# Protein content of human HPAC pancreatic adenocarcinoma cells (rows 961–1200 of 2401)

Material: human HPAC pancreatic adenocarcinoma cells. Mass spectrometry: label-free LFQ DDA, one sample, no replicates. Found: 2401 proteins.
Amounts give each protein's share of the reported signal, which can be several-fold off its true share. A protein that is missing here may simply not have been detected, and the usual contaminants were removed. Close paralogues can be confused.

  NUDCD1 NudC domain-containing protein 1: 120 ppm
  DBNL Drebrin-like protein: 120 ppm
  VPS4B Vacuolar protein sorting-associated protein 4B: 120 ppm
  PSMA2 Proteasome subunit alpha type-2: 120 ppm
  GNPDA1 Glucosamine-6-phosphate deaminase 1: 120 ppm
  OAT Ornithine aminotransferase, mitochondrial: 110 ppm
  SSBP1 Single-stranded DNA-binding protein, mitochondrial: 110 ppm
  PCNP PEST proteolytic signal-containing nuclear protein: 110 ppm
  PLS1 Plastin-1: 110 ppm
  NDUFAB1 Acyl carrier protein, mitochondrial: 110 ppm
  SGPL1 Sphingosine-1-phosphate lyase 1: 110 ppm
  FLII Protein flightless-1 homolog: 110 ppm
  PSMD8 26S proteasome non-ATPase regulatory subunit 8: 110 ppm
  SARS1 Serine--tRNA ligase, cytoplasmic: 110 ppm
  EIF3H Eukaryotic translation initiation factor 3 subunit H: 110 ppm
  NAPA Alpha-soluble NSF attachment protein: 110 ppm
  DDX42 ATP-dependent RNA helicase DDX42: 110 ppm
  SNRPA1 U2 small nuclear ribonucleoprotein A': 110 ppm
  HLA-B HLA class I histocompatibility antigen, B alpha chain: 110 ppm
  COX5A Cytochrome c oxidase subunit 5A, mitochondrial: 110 ppm
  HERC4 Probable E3 ubiquitin-protein ligase HERC4: 110 ppm
  LYPLA2 Acyl-protein thioesterase 2: 110 ppm
  PAPSS1 Bifunctional 3'-phosphoadenosine 5'-phosphosulfate synthase 1: 110 ppm
  PRDX4 Peroxiredoxin-4: 110 ppm
  MAT2B Methionine adenosyltransferase 2 subunit beta: 110 ppm
  MCCC2 Methylcrotonoyl-CoA carboxylase beta chain, mitochondrial: 110 ppm
  CNN3 Calponin-3: 110 ppm
  PCMT1 Protein-L-isoaspartate(D-aspartate) O-methyltransferase: 110 ppm
  M6PR Cation-dependent mannose-6-phosphate receptor: 110 ppm
  COPE Coatomer subunit epsilon: 110 ppm
  ARHGAP1 Rho GTPase-activating protein 1: 110 ppm
  ACP1 Low molecular weight phosphotyrosine protein phosphatase: 110 ppm
  NUP155 Nuclear pore complex protein Nup155: 110 ppm
  VPS26A Vacuolar protein sorting-associated protein 26A: 110 ppm
  ADAR Double-stranded RNA-specific adenosine deaminase: 110 ppm
  DNAJC9 DnaJ homolog subfamily C member 9: 110 ppm
  PKN2 Serine/threonine-protein kinase N2: 110 ppm
  ATP1B1 Sodium/potassium-transporting ATPase subunit beta-1: 110 ppm
  SMC1A Structural maintenance of chromosomes protein 1A: 110 ppm
  TMX1 Thioredoxin-related transmembrane protein 1: 110 ppm
  DNAJC8 DnaJ homolog subfamily C member 8: 110 ppm
  MT-CO2 Cytochrome c oxidase subunit 2: 110 ppm
  KLC1 Kinesin light chain 1: 110 ppm
  PLXNB2 Plexin-B2: 110 ppm
  ACTL6A Actin-like protein 6A: 110 ppm
  ATXN2L Ataxin-2-like protein: 110 ppm
  SMS Spermine synthase: 110 ppm
  GRSF1 G-rich sequence factor 1: 110 ppm
  SUCLG1 Succinate--CoA ligase [ADP/GDP-forming] subunit alpha, mitochondrial: 110 ppm
  CTBP1 C-terminal-binding protein 1: 110 ppm
  PSMB3 Proteasome subunit beta type-3: 110 ppm
  OXCT1 Succinyl-CoA:3-ketoacid coenzyme A transferase 1, mitochondrial: 110 ppm
  NT5C2 Cytosolic purine 5'-nucleotidase: 110 ppm
  CPSF6 Cleavage and polyadenylation specificity factor subunit 6: 110 ppm
  ACADM Medium-chain specific acyl-CoA dehydrogenase, mitochondrial: 100 ppm
  ZNF326 DBIRD complex subunit ZNF326: 100 ppm
  AHNAK2 Protein AHNAK2: 100 ppm
  GLS Glutaminase kidney isoform, mitochondrial: 100 ppm
  VPS29 Vacuolar protein sorting-associated protein 29: 100 ppm
  PRKCG Protein kinase C gamma type: 100 ppm
  TM9SF3 Transmembrane 9 superfamily member 3: 100 ppm
  NMT1 Glycylpeptide N-tetradecanoyltransferase 1: 100 ppm
  UCHL3 Ubiquitin carboxyl-terminal hydrolase isozyme L3: 100 ppm
  UBE2C Ubiquitin-conjugating enzyme E2 C: 100 ppm
  HSPA4L Heat shock 70 kDa protein 4L: 100 ppm
  NDUFS1 NADH-ubiquinone oxidoreductase 75 kDa subunit, mitochondrial: 100 ppm
  DCTD Deoxycytidylate deaminase: 100 ppm
  IDE Insulin-degrading enzyme: 100 ppm
  SNRNP40 U5 small nuclear ribonucleoprotein 40 kDa protein: 100 ppm
  RPA1 Replication protein A 70 kDa DNA-binding subunit: 100 ppm
  PSME3 Proteasome activator complex subunit 3: 100 ppm
  PTBP3 Polypyrimidine tract-binding protein 3: 100 ppm
  ADIRF Adipogenesis regulatory factor: 100 ppm
  VAPB Vesicle-associated membrane protein-associated protein B/C: 100 ppm
  MYO1B Unconventional myosin-Ib: 100 ppm
  GLOD4 Glyoxalase domain-containing protein 4: 100 ppm
  ESD S-formylglutathione hydrolase: 100 ppm
  DNM2 Dynamin-2: 100 ppm
  EIF4E Eukaryotic translation initiation factor 4E: 100 ppm
  ARFIP1 Arfaptin-1: 100 ppm
  STK24 Serine/threonine-protein kinase 24: 100 ppm
  DKC1 H/ACA ribonucleoprotein complex subunit DKC1: 99 ppm
  CD2AP CD2-associated protein: 99 ppm
  ATP1B3 Sodium/potassium-transporting ATPase subunit beta-3: 99 ppm
  COPS3 COP9 signalosome complex subunit 3: 99 ppm
  SEC31A Protein transport protein Sec31A: 99 ppm
  XPNPEP1 Xaa-Pro aminopeptidase 1: 99 ppm
  EIF1 Eukaryotic translation initiation factor 1: 99 ppm
  SRP72 Signal recognition particle subunit SRP72: 99 ppm
  RBM39 RNA-binding protein 39: 99 ppm
  RHOG Rho-related GTP-binding protein RhoG: 99 ppm
  SNRPA U1 small nuclear ribonucleoprotein A: 98 ppm
  GNE Bifunctional UDP-N-acetylglucosamine 2-epimerase/N-acetylmannosamine kinase: 98 ppm
  TXLNA Alpha-taxilin: 98 ppm
  GPD2 Glycerol-3-phosphate dehydrogenase, mitochondrial: 97 ppm
  BCCIP BRCA2 and CDKN1A-interacting protein: 97 ppm
  LRBA Lipopolysaccharide-responsive and beige-like anchor protein: 97 ppm
  SYPL1 Synaptophysin-like protein 1: 97 ppm
  SEC13 Protein SEC13 homolog: 97 ppm
  LXN Latexin: 96 ppm
  TAF15 TATA-binding protein-associated factor 2N: 96 ppm
  DNAJB11 DnaJ homolog subfamily B member 11: 96 ppm
  PSMD14 26S proteasome non-ATPase regulatory subunit 14: 95 ppm
  XRN2 5'-3' exoribonuclease 2: 95 ppm
  MAGOH Protein mago nashi homolog: 95 ppm
  TM9SF2 Transmembrane 9 superfamily member 2: 95 ppm
  EIF2AK2 Interferon-induced, double-stranded RNA-activated protein kinase: 95 ppm
  HAT1 Histone acetyltransferase type B catalytic subunit: 95 ppm
  DNAJB1 DnaJ homolog subfamily B member 1: 95 ppm
  MTDH Protein LYRIC: 95 ppm
  STAU1 Double-stranded RNA-binding protein Staufen homolog 1: 95 ppm
  LRRC47 Leucine-rich repeat-containing protein 47: 94 ppm
  PDAP1 28 kDa heat- and acid-stable phosphoprotein: 94 ppm
  MAP2K2 Dual specificity mitogen-activated protein kinase kinase 2: 94 ppm
  CBR1 Carbonyl reductase [NADPH] 1: 94 ppm
  PGM2 Phosphopentomutase: 93 ppm
  ITGA3 Integrin alpha-3: 93 ppm
  DLAT Dihydrolipoyllysine-residue acetyltransferase component of pyruvate dehydrogenase complex, mitochondrial: 93 ppm
  PICALM Phosphatidylinositol-binding clathrin assembly protein: 92 ppm
  EIF3J Eukaryotic translation initiation factor 3 subunit J: 92 ppm
  CYRIB CYFIP-related Rac1 interactor B: 92 ppm
  UBE2M NEDD8-conjugating enzyme Ubc12: 92 ppm
  NDUFA8 NADH dehydrogenase [ubiquinone] 1 alpha subcomplex subunit 8: 92 ppm
  PLAU Urokinase-type plasminogen activator: 91 ppm
  PKP3 Plakophilin-3: 91 ppm
  NDUFA5 NADH dehydrogenase [ubiquinone] 1 alpha subcomplex subunit 5: 90 ppm
  NSF Vesicle-fusing ATPase: 90 ppm
  PAFAH1B1 Platelet-activating factor acetylhydrolase IB subunit beta: 90 ppm
  GMFB Glia maturation factor beta: 89 ppm
  G3BP2 Ras GTPase-activating protein-binding protein 2: 89 ppm
  SLC25A1 Tricarboxylate transport protein, mitochondrial: 89 ppm
  PFDN2 Prefoldin subunit 2: 89 ppm
  FARSA Phenylalanine--tRNA ligase alpha subunit: 89 ppm
  LBR Delta(14)-sterol reductase LBR: 89 ppm
  PIR Pirin: 88 ppm
  THOP1 Thimet oligopeptidase: 88 ppm
  TXNDC17 Thioredoxin domain-containing protein 17: 88 ppm
  CAT Catalase: 88 ppm
  SLC12A7 Solute carrier family 12 member 7: 88 ppm
  HEBP1 Heme-binding protein 1: 88 ppm
  TECR Very-long-chain enoyl-CoA reductase: 88 ppm
  APRT Adenine phosphoribosyltransferase: 88 ppm
  NCBP1 Nuclear cap-binding protein subunit 1: 88 ppm
  ATP5PF ATP synthase peripheral stalk subunit F6, mitochondrial: 88 ppm
  HDAC1 Histone deacetylase 1: 88 ppm
  SVIL Supervillin: 88 ppm
  EDF1 Endothelial differentiation-related factor 1: 87 ppm
  PFN2 Profilin-2: 87 ppm
  OSBP Oxysterol-binding protein 1: 87 ppm
  MSH2 DNA mismatch repair protein Msh2: 87 ppm
  CAMK2D Calcium/calmodulin-dependent protein kinase type II subunit delta: 86 ppm
  STAM Signal transducing adapter molecule 1: 86 ppm
  SEC61A1 Protein transport protein Sec61 subunit alpha isoform 1: 86 ppm
  HSDL2 Hydroxysteroid dehydrogenase-like protein 2: 86 ppm
  DNM1L Dynamin-1-like protein: 86 ppm
  ELOVL1 Very long chain fatty acid elongase 1: 85 ppm
  DDAH1 N(G),N(G)-dimethylarginine dimethylaminohydrolase 1: 85 ppm
  PSCA Prostate stem cell antigen: 85 ppm
  PNPT1 Polyribonucleotide nucleotidyltransferase 1, mitochondrial: 85 ppm
  EPB41L1 Band 4.1-like protein 1: 85 ppm
  SCEL Sciellin: 85 ppm
  CHD4 Chromodomain-helicase-DNA-binding protein 4: 85 ppm
  RPA3 Replication protein A 14 kDa subunit: 85 ppm
  RPS6KA1 Ribosomal protein S6 kinase alpha-1: 84 ppm
  DNPEP Aspartyl aminopeptidase: 84 ppm
  GFUS GDP-L-fucose synthase: 84 ppm
  MYDGF Myeloid-derived growth factor: 84 ppm
  PPP1R14B Protein phosphatase 1 regulatory subunit 14B: 84 ppm
  TOMM22 Mitochondrial import receptor subunit TOM22 homolog: 84 ppm
  EPS8 Epidermal growth factor receptor kinase substrate 8: 83 ppm
  LETM1 Mitochondrial proton/calcium exchanger protein: 83 ppm
  STK39 STE20/SPS1-related proline-alanine-rich protein kinase: 83 ppm
  LPP Lipoma-preferred partner: 82 ppm
  RTN3 Reticulon-3: 82 ppm
  MTHFD2 Bifunctional methylenetetrahydrofolate dehydrogenase/cyclohydrolase, mitochondrial: 82 ppm
  AP2M1 AP-2 complex subunit mu: 82 ppm
  AIMP2 Aminoacyl tRNA synthase complex-interacting multifunctional protein 2: 82 ppm
  AKR7A2 Aflatoxin B1 aldehyde reductase member 2: 82 ppm
  BAG6 Large proline-rich protein BAG6: 81 ppm
  PEPD Xaa-Pro dipeptidase: 81 ppm
  CLINT1 Clathrin interactor 1: 81 ppm
  H1-5 Histone H1.5: 81 ppm
  TIAL1 Nucleolysin TIAR: 81 ppm
  RIGI Antiviral innate immune response receptor RIG-I: 81 ppm
  SNX6 Sorting nexin-6: 81 ppm
  SLC1A5 Neutral amino acid transporter B(0): 81 ppm
  PABPC4 Polyadenylate-binding protein 4: 81 ppm
  ARF6 ADP-ribosylation factor 6: 81 ppm
  MGST1 Microsomal glutathione S-transferase 1: 81 ppm
  NIPSNAP1 Protein NipSnap homolog 1: 80 ppm
  MTCH2 Mitochondrial carrier homolog 2: 80 ppm
  PPT1 Palmitoyl-protein thioesterase 1: 80 ppm
  VBP1 Prefoldin subunit 3: 80 ppm
  PGLS 6-phosphogluconolactonase: 80 ppm
  NPLOC4 Nuclear protein localization protein 4 homolog: 80 ppm
  CCDC6 Coiled-coil domain-containing protein 6: 80 ppm
  EPPK1 Epiplakin: 79 ppm
  SRP68 Signal recognition particle subunit SRP68: 79 ppm
  PLSCR1 Phospholipid scramblase 1: 79 ppm
  HEXB Beta-hexosaminidase subunit beta: 79 ppm
  API5 Apoptosis inhibitor 5: 79 ppm
  ADAM9 Disintegrin and metalloproteinase domain-containing protein 9: 79 ppm
  MUC4 Mucin-4: 79 ppm
  BAIAP2L1 BAR/IMD domain-containing adapter protein 2-like 1: 78 ppm
  PAIP1 Polyadenylate-binding protein-interacting protein 1: 78 ppm
  IFIT1 Antiviral innate immune response effector IFIT1: 78 ppm
  IRF2BP2 Interferon regulatory factor 2-binding protein 2: 78 ppm
  NAA50 N-alpha-acetyltransferase 50: 78 ppm
  RBM4 RNA-binding protein 4: 78 ppm
  SMU1 WD40 repeat-containing protein SMU1: 78 ppm
  RBM8A RNA-binding protein 8A: 77 ppm
  TOMM40 Mitochondrial import receptor subunit TOM40 homolog: 77 ppm
  ATP5PD ATP synthase peripheral stalk subunit d, mitochondrial: 77 ppm
  ATP5PB ATP synthase peripheral stalk subunit b, mitochondrial: 77 ppm
  BPNT1 3'(2'),5'-bisphosphate nucleotidase 1: 77 ppm
  SRPK1 SRSF protein kinase 1: 77 ppm
  CNOT1 CCR4-NOT transcription complex subunit 1: 77 ppm
  TRA2B Transformer-2 protein homolog beta: 77 ppm
  ADAM10 Disintegrin and metalloproteinase domain-containing protein 10: 77 ppm
  PPP6R3 Serine/threonine-protein phosphatase 6 regulatory subunit 3: 76 ppm
  LAMC1 Laminin subunit gamma-1: 76 ppm
  SUCLG2 Succinate--CoA ligase [GDP-forming] subunit beta, mitochondrial: 76 ppm
  UCHL5 Ubiquitin carboxyl-terminal hydrolase isozyme L5: 76 ppm
  UQCRB Cytochrome b-c1 complex subunit 7: 75 ppm
  COX6A1 Cytochrome c oxidase subunit 6A1, mitochondrial: 75 ppm
  PPP3CA/PPP3CB Protein phosphatase 3 catalytic subunit alpha: 75 ppm
  PTPN1 Tyrosine-protein phosphatase non-receptor type 1: 75 ppm
  BLVRA Biliverdin reductase A: 74 ppm
  IPO9 Importin-9: 74 ppm
  EPHX1 Epoxide hydrolase 1: 74 ppm
  BZW2 eIF5-mimic protein 1: 74 ppm
  SDF4 45 kDa calcium-binding protein: 74 ppm
  NCKAP1 Nck-associated protein 1: 73 ppm
  DYNLRB1/DYNLRB2 Dynein light chain roadblock-type 1: 73 ppm
  ASPH Aspartyl/asparaginyl beta-hydroxylase: 73 ppm
  PHPT1 14 kDa phosphohistidine phosphatase: 73 ppm
  S100A14 Protein S100-A14: 73 ppm
  DYNC1LI1 Cytoplasmic dynein 1 light intermediate chain 1: 73 ppm
  HLA-C HLA class I histocompatibility antigen, C alpha chain: 73 ppm
  HCFC1 Host cell factor 1: 72 ppm